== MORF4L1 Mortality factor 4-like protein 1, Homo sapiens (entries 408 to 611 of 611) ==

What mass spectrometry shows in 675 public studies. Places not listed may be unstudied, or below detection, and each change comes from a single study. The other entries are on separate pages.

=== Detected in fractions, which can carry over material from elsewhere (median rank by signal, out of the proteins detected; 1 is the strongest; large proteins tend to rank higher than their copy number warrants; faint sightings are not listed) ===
REH cells, nucleus [no. 400 of 1400 (1 study)]
KBM-7 cells, chromatin [no. 680 of 3200 (1 study)]
HEK293 cells, Sarkosyl-soluble fraction [no. 740 of 3300 (1 study)]
HEK293 cells, chromatin [no. 880 of 4500 (1 study)]
HEK293 cells, nucleoplasm [no. 860 of 4000 (1 study)]
K562 cells, lysosomes [no. 910 of 3700 (1 study)]
naive pluripotent stem cells, chromatin [no. 1500 of 5600 (1 study)]
fibroblasts, nucleus [no. 1700 of 6600 (1 study)]
fibroblasts, nucleus (Homo sapiens with Murine respirovirus) [no. 1800 of 6600 (1 study)]

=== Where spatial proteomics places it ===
nucleus [U2OS cells, NCI-H1568 cells, NCI-H1975 cells, NCI-H2009 cells, NCI-H727 cells, Flp-In 293 cells, liver, HEK293 cells, SGBS adipocytes, SGBS preadipocytes, iNeurons, CFBE41o- cells]
chromatin [U2OS cells, THP-1 cells, A549 cells]

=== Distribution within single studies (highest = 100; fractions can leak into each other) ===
HCC1599 cells 100, HCC1937 cells 75, HCC2157 cells 74, BT-549 cells 66, down to MDA-MB-231 cells 50
induced pluripotent stem cells 100, embryoid bodies 76, foreskin fibroblasts 19
induced pluripotent stem cells 100, HT-29 cells 86, RKO cells 24
embryonic stem cells 100, embryoid bodies 71, foreskin fibroblasts 50
embryonic stem cells 100, embryoid bodies 53, foreskin fibroblasts 44
THP-1 cells 100, NB4 cells 93, SKM-1 cells 84, U-937 cells 80, down to MOLM-13 cells 40
HPB-ALL cells 100, CCRF-HSB-2 cells 78, Jurkat cells 56, MOLT-17 cells 47, down to Kasumi-10 cells 24
KYSE-270 cells 100, SU.86.86 cells 97, COR-L24 cells 52, TT cells 38
induced pluripotent stem cells 100, iPSC-derived endothelial cells 24, HUVEC 19
Huh7 cells 100, HLF cells 74, PH5CH hepatocytes 69, HuH-6 cells 60, down to SNU-387 cells 24
LPS141 cells 100, MCF7 cells 79, Jurkat cells 73, BLM cells 67, down to NCI-H1975 cells 28
Huh7 cells 100, HLF cells 74, PH5CH cells 68, PH5CM-LTb1 cells 60, down to SNU-387 cells 24
GIN8 cells 100, GIN28 cells 99, GIN31 cells 55, astrocytes 44
CaOV3 cells 100, IGROV1 cells 56, A2780 cells 51, ES-2 cells 46, down to NIH:OVCAR-3 cells 30
fractions of neural stem cells: nucleus 100, whole 18, cytosol 10

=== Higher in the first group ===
PTGES3 CRISPRi knockdown vs control sgRNA [human 22Rv1 prostate cancer cells expressing CRISPRi]: 1.6x (n=3)
NS1 G184R vs NS1 G184 virus (dsRNA-binding mutant, F103/M106 background) [human A549 cells]: 4.1x (n=6)
heat shock vs control [crude chromatin fraction of human HEK293 cells]: 1.6x (n=3)
AAV5 triple transfection (72 h) vs mock transfection [human FreeStyle 293-F (HEK293) suspension cells]: 1.6x (n=3)
MLN4924 (2 µM, 6 h) vs DMSO [human HEK293T cells]: 2.6x (n=3)
MLN4924 (2 µM, 24 h) vs DMSO [human HEK293T cells]: 4.1x (n=3)
MG132 vs DMSO in complete medium [human HEK293T cells]: 3x (n=4)
MLN4924 vs DMSO in complete medium [human HEK293T cells]: 4.6x (n=4)
MG132 vs DMSO in cysteine-free medium [human HEK293T cells]: 5.2x (n=4)
MLN4924 vs DMSO in cysteine-free medium [human HEK293T cells]: 5.2x (n=4)
MG132 (from 2 h after infection) vs no MG132, in vaccinia virus infection at 12 h [human HFFF-TERT fibroblasts]: 5.1x (n=3)
elesclomol with CuCl2 vs vehicle (DMSO) [human HT-1080 fibrosarcoma cells]: 1.4x (n=3)
8 uM Bortezomib (4 h) vs untreated, proliferative cells [human IMR90 lung fibroblasts]: 2.1x (n=4)
8 uM Bortezomib (4 h) vs untreated, senescent cells [human IMR90 lung fibroblasts]: 2.5x (n=4)
iPSC 201B7 vs parental dermal fibroblasts [human induced pluripotent stem cells 201B7 vs human dermal fibroblasts HDF1388 in culture]: 5.4x (n=3)
large cell neuroendocrine carcinoma vs adenocarcinoma [early-stage non-small cell lung cancer tumours]: 1.3x (n=10)
MDA-MB-231 triple-negative breast cancer cells vs non-tumorigenic MCF-10A cells [human MDA-MB-231 breast cancer cells vs human MCF-10A breast epithelial cells]: 7.2x (n=9)
PS-341 (bortezomib, 24 h) vs untreated [naive T cells from human blood, rested in culture for 24 h]: 2.1x (n=3)
3 nM carfilzomib (16 h) vs DMSO [human OPM2 multiple myeloma cells]: 1.5x (n=3)
VZV infection (30 h) vs uninfected [human SK-N-BE2 neuroblastoma cells]: 1.6x (n=4)
reconditioning with whole blood vs decellularized [tissue-engineered human veins]: 1.9x (n=15)
TA shRNA knockdown vs wild type (10 days) [human WaGa Merkel cell carcinoma cells]: 2.3x (n=3)

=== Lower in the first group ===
6 Gy irradiation (48 h) vs untreated, in PBRM1 knockout cells [human 1BR3-hTERT immortalized fibroblasts]: 1.8x (n=2)
PR8 wild-type influenza A virus infection vs mock [human A549 cells]: 2.1x (n=6)
PR8 virus with NS1 F103/M106 infection vs mock [human A549 cells]: 2.6x (n=6)
bleomycin (60 ug/mL, 72 h) vs DMSO control [human A549 lung adenocarcinoma cells]: 1.6x (n=5)
A. baumannii outer membrane vesicles (100 μg/ml, 3 h) vs PBS [human A549 lung epithelial cells]: 1.6x (n=5)
SARS-CoV-2 infection (24 h) vs mock [human A549-ACE2 cells]: 2x (n=4)
tubercidin vs DMSO, SARS-CoV infected [human A549-ACE2 cells]: 1.5x (n=4)
SARS-CoV-2 infection (24 h) vs uninfected [human A549-ACE2 cells]: 1.8x (n=2)
doxycycline-induced EWSR1-FLI1 knockdown vs untreated [human A673 Ewing sarcoma cells with doxycycline-inducible EWSR1-FLI1 shRNA]: 1.7x (n=3)
EBV infection (7 days) vs uninfected [primary B cells isolated from human peripheral blood and cultured]: 1.3x (n=3)
EBV infection (14 days) vs uninfected [primary B cells isolated from human peripheral blood and cultured]: 1.4x (n=3)
EBV infection (28 days) vs uninfected [primary B cells isolated from human peripheral blood and cultured]: 1.4x (n=3)
SARS-CoV-2 infection (24 h) vs mock [human Calu-3 cells]: 1.6x (n=3)
cortical organoids (IDMA medium) vs undifferentiated iPSCs [10-week cortical organoids differentiated from human induced pluripotent stem cells vs human induced pluripotent stem cells (UCLiOO017-A-1 line)]: 2.5x (n=3)
cortical organoids (BrainPhys medium) vs undifferentiated iPSCs [10-week cortical organoids differentiated from human induced pluripotent stem cells vs human induced pluripotent stem cells (UCLiOO017-A-1 line)]: 3.1x (n=3)
GC7 vs untreated [human DU145 prostate cancer cells]: 1.5x (n=3)
embryoid body differentiation vs undifferentiated stem cells [embryoid bodies differentiated from human H9 embryonic stem cells vs human H9 embryonic stem cells]: 1.4x (n=3)
embryoid body differentiation vs undifferentiated stem cells [embryoid bodies differentiated from human HS980 embryonic stem cells vs human HS980 embryonic stem cells]: 1.9x (n=3)
orthochromatic stage vs polychromatophilic stage [FACS-sorted erythroid cells from in vitro differentiation of human CD34+ hematopoietic stem and progenitor cells]: 1.5x (n=4)
doxycycline-induced EWSR1-FLI1 knockdown vs untreated [human EW-7 Ewing sarcoma cells with doxycycline-inducible EWSR1-FLI1 shRNA]: 1.7x (n=3)
IFNα2a vs untreated, in USP18 knockout [human HAP1 cells]: quantified only in KO (n=3)
Httex1 72Q vs Httex1 16Q [urea-soluble insoluble fraction of human HEK293 cells transfected with huntingtin exon 1 constructs]: 3x (n=3)
MRPS27 knockout vs wild type [human HEK293 cells]: 2.5x (n=4)
MRPS31 knockout vs wild type [human HEK293 cells]: 2.8x (n=4)
BI03058451 (1 µM, 24 h) vs DMSO [human HEK293 cells]: 2.4x (n=3)
cycloheximide (100 µg/ml, 24 h) vs DMSO [human HEK293 cells]: 2.4x (n=3)
CC-885 (1 µM, 24 h) vs DMSO [human HEK293 cells]: 2.3x (n=3)
doxycycline-induced SPG7 E409Q vs uninduced (DMSO) [human HEK cells with inducible His-tagged SPG7]: 2.2x (n=5)
DMAC1 knockout vs wild type [human HEK293T cells]: 2.6x (n=3)
NDUFB3 knockout vs wild type [human HEK293T cells]: 1.7x (n=3)
NDUFB10 knockout vs wild type [human HEK293T cells]: 1.5x (n=3)
14 days on 2D polystyrene vs day 0 [CD34-positive hematopoietic stem cells from mobilized peripheral blood of healthy donors, expanded in vitro]: 1.5x (n=4)
14 days on 3D PDMS scaffolds vs day 0 [CD34-positive hematopoietic stem cells from mobilized peripheral blood of healthy donors, expanded in vitro]: 1.7x (n=4)
diclofenac plus interleukin-6 vs interleukin-6 alone [human HepG2 hepatoma cells]: 1.7x (n=3)
diclofenac vs DMSO vehicle [human HepG2 hepatoma cells]: 1.6x (n=3)
HCMV infection (48 h) vs mock, in wild-type cells [human HFF-1 foreskin fibroblasts]: 1.6x (n=4)
vaccinia virus 8 h vs 18 h mock [human HFFF-TERT fibroblasts]: 1.4x (n=3)
vaccinia virus 12 h vs 18 h mock [human HFFF-TERT fibroblasts]: 1.8x (n=3)
vaccinia virus 18 h vs 18 h mock [human HFFF-TERT fibroblasts]: 1.9x (n=3)
MVA infection (18 h) vs mock-infected [human HFFF-TERT telomerase-immortalised foreskin fibroblasts]: 2.4x (n=2)
MVA infection with cytosine arabinoside (18 h) vs mock-infected [human HFFF-TERT telomerase-immortalised foreskin fibroblasts]: 1.9x (n=2)
heat-inactivated MVA (18 h) vs mock-infected [human HFFF-TERT telomerase-immortalised foreskin fibroblasts]: 2.2x (n=2)
MERS-CoV infection (24 h) vs mock [human Huh7 hepatoma cells]: 1.7x (n=3)
Zika virus infection vs mock, in empty-vector control cells [human Huh7.5 hepatoma cells transduced with lentivirus]: 4.5x (n=4)
dengue virus 2 infection vs mock, in empty-vector control cells [human Huh7.5 hepatoma cells transduced with lentivirus]: 1.8x (n=5)
replicative senescent vs proliferative, both ATP-supplemented [NP-40-soluble fraction of human IMR90 lung fibroblasts]: 1.5x (n=4)
Inflachromene (5 days) vs untreated [proliferative early-passage human IMR90 lung fibroblasts]: 1.7x (n=3)
serum starvation (0.01% FBS, 1 day) vs complete medium [proliferative early-passage human IMR90 lung fibroblasts]: 1.5x (n=3)
induced hepatocytes vs iPSCs, both control [induced hepatocytes differentiated from human iPSCs in culture vs human induced pluripotent stem cells]: 2.3x (n=5)
Ngn2-induced neurons (18 days) vs hiPSCs [human hiPSC-derived Ngn2-induced neurons vs human hiPSCs]: 3.9x (n=2)
differentiation time point 10 vs time point 1 [human iPSC-derived NGN2-induced glutamatergic neurons]: 3.6x (n=2)
day 1 vs day 0 of neuronal differentiation [H9 human embryonic stem cells differentiating into induced neurons by NGN2 induction]: 1.9x (n=2)
day 2 vs day 0 of neuronal differentiation [H9 human embryonic stem cells differentiating into induced neurons by NGN2 induction]: 2.4x (n=2)
day 4 vs day 0 of neuronal differentiation [H9 human embryonic stem cells differentiating into induced neurons by NGN2 induction]: 3.4x (n=2)
day 6 vs day 0 of neuronal differentiation [H9 human embryonic stem cells differentiating into induced neurons by NGN2 induction]: 4.1x (n=2); this study has 3 more such comparisons
9 days of differentiation vs undifferentiated iPSCs [human iPSC-derived NGN2-induced glial-free excitatory neurons (igNeurons) differentiated from iPSCs]: 2.7x (n=3)
day 40 neurons vs undifferentiated iPSCs [human iPSC-derived NGN2-induced glial-free excitatory neurons (igNeurons) differentiated from iPSCs]: 4x (n=3)
day 7 of neuronal induction vs undifferentiated iPSCs [human iPSC-derived cells carrying doxycycline-inducible NGN2, cultured feeder-free]: 3.3x (n=3)
day 14 of neuronal induction vs undifferentiated iPSCs [human iPSC-derived cells carrying doxycycline-inducible NGN2, cultured feeder-free]: 3.3x (n=3)
day 60 vs day 5 of maturation, wild type [human iPSC-derived cardiomyocytes]: 3.4x (n=3)
day 60 vs day 5 of maturation, cTnC D65A mutant [human iPSC-derived cardiomyocytes]: 3.9x (n=3)
iPSC-derived endothelial cells (day 21) vs undifferentiated iPSCs [human iPSC-derived endothelial cells vs human induced pluripotent stem cells]: 4x (n=3)
day 17 of differentiation vs day 0 [human induced pluripotent stem cells differentiated into keratinocytes in culture]: 3.9x (n=5)
day 3 of neuronal differentiation vs undifferentiated iPSCs [human KOLF2.1J iPSCs differentiated into neurons in culture]: 1.7x (n=5)
day 7 of neuronal differentiation vs undifferentiated iPSCs [human KOLF2.1J iPSCs differentiated into neurons in culture]: 2.8x (n=5)
day 10 of neuronal differentiation vs undifferentiated iPSCs [human KOLF2.1J iPSCs differentiated into neurons in culture]: 3.8x (n=5)
day 14 of neuronal differentiation vs undifferentiated iPSCs [human KOLF2.1J iPSCs differentiated into neurons in culture]: 5.3x (n=5); this study has 2 more such comparisons
day 5 vs day 0 of doxycycline-induced NGN3 differentiation [human NGN3-inducible iPSC-derived neurons (NGN3m line) differentiated in culture]: 2.8x (n=3)
day 5 vs day 3 of doxycycline-induced NGN3 differentiation [human NGN3-inducible iPSC-derived neurons (NGN3m line) differentiated in culture]: 1.8x (n=3)
HSV-1 (MOI 0.1, 5 days) vs mock infection [human iPSC-derived (KOLF2.1J) neurons differentiated for 21 days]: 1.5x (n=3)
day 13 of differentiation vs day 0 iPSCs [human Ff-I01 iPSCs differentiated into hepatocyte-like cells in 2D culture]: 1.6x (n=3)
day 17 of differentiation vs day 0 iPSCs [human Ff-I01 iPSCs differentiated into hepatocyte-like cells in 2D culture]: 2.3x (n=2)
day 21 of differentiation vs day 0 iPSCs [human Ff-I01 iPSCs differentiated into hepatocyte-like cells in 2D culture]: 1.9x (n=3)
apical-out suspension culture vs Matrigel culture, both in differentiation medium for 6 days [human jejunal enteroids derived from adult stem cells]: 1.9x (n=4)
pitavastatin (24 h) vs DMSO, in BRAF-inhibitor resistant cells [human K029A melanoma cells]: 1.4x (n=3)
pitavastatin (24 h) vs DMSO, in LacZ-expressing cells [chronically BRAF-inhibitor adapted human K029A melanoma cells]: 1.3x (n=3)
ATP6V1E1 knockdown vs non-targeting control [lysosomes isolated by Lyso-IP from human K562 CRISPRi cells (total lysosomal extract)]: 1.9x (n=3)
differentiation day 3 (72 h) vs proliferating myoblasts (day -1) [immortalized human KM155C25 skeletal muscle satellite cells]: 1.4x (n=3)
differentiation day 4 (96 h) vs proliferating myoblasts (day -1) [immortalized human KM155C25 skeletal muscle satellite cells]: 1.6x (n=3)
hepatocellular carcinoma tumor vs adjacent non-tumor tissue [liver tissue from patients with hepatocellular carcinoma]: 3.5x (n=124)
10 nM R1881 vs ethanol vehicle [human LNCaP cells grown in charcoal-stripped serum medium]: 1.5x (n=3)
compound T (48 h) vs DMSO [human LNCaP cells]: 3.1x (n=3)
day 15 of differentiation vs day 0, wild type [human LUHMES cells differentiated towards neurons in culture]: 3.1x (n=3)
CD44 siRNA knockdown vs control [human MDA-MB-231 breast cancer cells]: 1.7x (n=3)
palbociclib (7 days) vs DMSO, in serum-containing medium [human MDA-MB-231 breast cancer cells]: 2.2x (n=2)
palbociclib (7 days) vs DMSO, serum-free medium for the last 24 h [human MDA-MB-231 breast cancer cells]: 2x (n=3)
radioresistant vs parental (radiosensitive) [human MDA-MB-231 triple-negative breast cancer cells]: 2.2x (n=3)
IFN-γ (24 h) vs no IFN-γ, both with PTP4A1 siRNA [human NCI-H1944 lung adenocarcinoma cells]: 1.3x (n=3)
compound T (48 h) vs DMSO [human NCI-H660 cells]: 1.9x (n=3)
doxycycline-induced CDS2 knockout vs DMSO vehicle [human OMM2.5 uveal melanoma cells expressing Cas9 with a doxycycline-inducible CDS2 sgRNA]: 1.5x (n=3)
day 59 duct-like organoids vs day 13 pancreatic progenitors [pancreatic cells differentiated in vitro from human embryonic stem cell line HUES8]: 1.4x (n=3)
5 uM brequinar (7 days) vs DMSO [human PaTu-8902 pancreatic cancer cells]: 1.3x (n=3)
long-term zinc treatment vs untreated [human PC-3 prostate cancer cells]: 1.7x (n=3)
PC3 prostate cancer cells vs benign RWPE-1 cells, both in MEM [human PC3 prostate cancer cells vs human RWPE-1 benign prostate epithelial cells]: 1.9x (n=3)
compound T (48 h) vs DMSO [human PC3 cells]: 2.1x (n=3)
β-boswellic acid (50 µM, 48 h) vs untreated [human PC-3 prostate cancer cells]: 1.5x (n=3)
diclofenac (6 h) vs untreated [primary human hepatocytes in culture]: 2.6x (n=3)
ZNF217 knockout vs wild type [human RC-K8 lymphoma cell clones]: 1.4x (n=4)
day 3 vs day 0 of neuronal induction, 2D culture [human ReNcell neural stem cells differentiated into neurons]: 1.7x (n=2)
day 8 vs day 0 of neuronal induction, 2D culture [human ReNcell neural stem cells differentiated into neurons]: 1.9x (n=2)
day 18 vs day 0 of neuronal induction, 2D culture [human ReNcell neural stem cells differentiated into neurons]: 2.4x (n=2)
palbociclib 6 days vs 2 days [human RPE1 cells arrested in G1 with palbociclib]: 1.7x (n=3)
palbociclib alone (enlarged) vs palbociclib plus Torin1 for 6 days [human RPE1 cells arrested in G1 with palbociclib]: 1.7x (n=3)
enlarged cells vs contact-inhibited cells, both in palbociclib for 6 days [human RPE1 cells arrested in G1 with palbociclib]: 2.3x (n=3)
differentiated vs undifferentiated, wild type [human SH-SY5Y neuroblastoma cells]: 1.5x (n=3)
differentiation for 10 days vs undifferentiated, wild type [human SH-SY5Y neuroblastoma cells]: 2.3x (n=3)
8 days vs 0 min of differentiation [human pluripotent stem cells differentiating into cerebral organoids]: 1.3x (n=4)
SW620 vs SW480 cells [human SW620 colorectal adenocarcinoma cells vs human SW480 colorectal adenocarcinoma cells]: 1.7x (n=3)
Semliki Forest virus infection vs mock [human THP-1 cells]: 1.8x (n=4)
MVA infection (4 h) vs mock-infected (4 h) [PMA-differentiated human THP-1 macrophages]: 1.8x (n=2)
MVA infection (12 h) vs mock-infected (12 h) [PMA-differentiated human THP-1 macrophages]: 2.3x (n=2)
MVA infection with cytosine arabinoside (12 h) vs mock-infected (12 h) [PMA-differentiated human THP-1 macrophages]: 2.2x (n=2)
heat-inactivated MVA (12 h) vs mock-infected (12 h) [PMA-differentiated human THP-1 macrophages]: 1.4x (n=2)
PMA-differentiated M0 macrophages vs undifferentiated THP-1 monocytes [PMA-differentiated human THP-1 macrophages vs human THP-1 cells]: 1.6x (n=3)
2% DMSO vs N2B27 medium without DMSO [human naive pluripotent stem cells differentiated in 2D culture toward trophectoderm]: 2.1x
aging vs control [human WI-38 fibroblast cells]: 1.7x

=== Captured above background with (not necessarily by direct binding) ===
RBM42-APEX2 pull-down vs parental control without APEX2, untreated [streptavidin pull-downs of biotinylated nuclear proteins from human HCT116 cells]: quantified only in RBM42-APEX2 untreated (n=3)
anti-IGF2BP3 pull-down vs control IgG, DMSO vehicle [anti-IGF2BP3 or control IgG immunoprecipitates from human HCT116 cells]: 20x (n=3)
P44L HA-N-MYC pull-down vs control pull-down [anti-HA pull-downs from human HEK293 cells]: quantified only in P44L N-MYC (n=2)
wild-type GATAD1 pull-down vs non-induced control [anti-FLAG pull-downs from human Flp-In T-REx HEK-293 cells expressing BirA-FLAG-GATAD1]: 3.5x (n=3)
GATAD1 S102P pull-down vs non-induced control [anti-FLAG pull-downs from human Flp-In T-REx HEK-293 cells expressing BirA-FLAG-GATAD1]: 4.4x (n=3)
GATAD1 S102D pull-down vs non-induced control [anti-FLAG pull-downs from human Flp-In T-REx HEK-293 cells expressing BirA-FLAG-GATAD1]: 3.3x (n=3)
GATAD1 S102A pull-down vs non-induced control [anti-FLAG pull-downs from human Flp-In T-REx HEK-293 cells expressing BirA-FLAG-GATAD1]: 2.7x (n=3)
Af1521 beads vs empty beads, with wild-type PARP14 expressed [Af1521 macrodomain pull-downs from human HEK293T cells expressing YFP-PARP14 vs empty control-bead pull-downs from human HEK293T cells expressing YFP-PARP14]: quantified only in WT Af1521 (n=5, technical repeats)
VPS72 antibody IP vs GFP antibody IP [native mononucleosome chromatin immunoprecipitates from human HEK293T cells]: 21x (n=2)
anti-DCAF1 pull-down vs IgG pull-down, VPR08 (150)-treated cells [immunoprecipitates from human JJN3 myeloma cells]: quantified only in DCAF1 VPR08 150 (n=3)
anti-DCAF1 pull-down vs IgG pull-down, VPR08 (300)-treated cells [immunoprecipitates from human JJN3 myeloma cells]: 3.4x (n=3)
StcE E447D pull-down vs unenriched lysate [StcE E447D mucin pull-downs from human K562 leukemia cell lysate vs human K562 leukemia cell lysate]: 7.3x (n=3)
BLK-miniTurbo pull-down vs GFP-miniTurbo, both DMSO [streptavidin pull-downs of miniTurbo proximity labelling in human KBM7 cells]: 2.4x (n=3)
ERα pull-down vs IgG, both DMSO-treated [RIME pull-downs from human MCF-7 cells]: quantified only in ER DMSO (n=4)
ERα pull-down vs IgG, both dTRIM24-treated [RIME pull-downs from human MCF-7 cells]: quantified only in ER dTRIM24 (n=4)
anti-ER pull-down vs rabbit IgG, both DMSO-treated [RIME pull-downs from human MCF7 cells]: quantified only in ER DMSO (n=4)
anti-ER pull-down vs rabbit IgG, both Nutlin-treated [RIME pull-downs from human MCF7 cells]: quantified only in ER Nutlin (n=4)
wild-type PALB2 bait pull-down vs no-bait control, both etoposide-treated [anti-FLAG pull-downs from human MDA-MB-231 cells]: 1500x (n=3)

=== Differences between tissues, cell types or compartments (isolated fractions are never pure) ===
nucleus vs cytosol, resting cells [Homo sapiens CD4+ T cells]: 6x higher (n=3)
isolated cerebral vessels vs bulk cortical tissue [cortical brain tissue of healthy adult humans]: 3.1x higher (n=4)
nucleus vs cytoplasm in mock-infected cells [Homo sapiens cultured cells]: 12x higher (n=4)
fibroblasts vs iPSCs [Homo sapiens]: 5.2x lower (n=3)
foreskin fibroblasts vs H9 embryonic stem cells [Homo sapiens]: 1.9x lower (n=3)
foreskin fibroblasts vs HS980 embryonic stem cells [Homo sapiens]: 2.2x lower (n=3)
immortalized HCMEC/D3 cells vs primary HBMVEC [Homo sapiens]: 1.5x higher (n=3)
nuclear fraction vs cytoplasmic fraction [Homo sapiens HEK293F cells]: 2.7x higher (n=4)
HUVECs vs iPSCs [Homo sapiens]: 5.4x lower (n=3)
KURAMOCHI vs CAOV3 cells [Homo sapiens]: 2.3x lower (n=6)
CD44-negative GLAST-negative oligodendrocyte-like cells vs CD44-positive GLAST-positive astrocyte-like cells [sorted cells of the IDH1-mutant astrocytoma-derived line LGG275 after growth factor withdrawal]: 1.9x higher (n=3)
nucleus vs whole cell input [human neural stem cells]: 5.2x higher (n=4)
nucleus vs cytosol [human neural stem cells]: 10x higher (n=4)
PC3 vs 22RV1 cells, both vehicle controls in full medium [Homo sapiens]: 2.7x lower (n=2)
RKO cells vs iPSCs [Homo sapiens]: 4.2x lower (n=3)

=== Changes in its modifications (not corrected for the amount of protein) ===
K103 acetylation (Q9UBU8): MS-275 (3 µM, 24 h) vs untreated [human HAP1 cells]: 1.4x lower (n=3)
K111 ubiquitination (GlyGly-Lys) (Q9UBU8): SARS-CoV-2 infection (24 h) vs mock [human A549-ACE2 cells]: 1.8x lower (n=4)
K127 ubiquitylation (GlyGly on lysine) (Q9UBU8): atrial fibrillation vs sinus rhythm [left atrial appendage tissue of patients undergoing cardiac valve surgery]: 2.2x lower (n=3)
K135 acetylation (Q9UBU8): MS-275 (3 µM, 24 h) vs untreated [human HAP1 cells]: 1.3x higher (n=3)
K143 ubiquitination (GlyGly-Lys) (Q9UBU8): SARS-CoV-2 infection (24 h) vs mock [human A549-ACE2 cells]: 2x lower (n=4)
K143 ubiquitylation (GlyGly on lysine) (Q9UBU8): atrial fibrillation vs sinus rhythm [left atrial appendage tissue of patients undergoing cardiac valve surgery]: 2.2x lower (n=3)
K148 acetylation (Q9UBU8): KANSL2 knockout vs wild type [human JJN3 multiple myeloma cells]: 1.5x higher (n=4)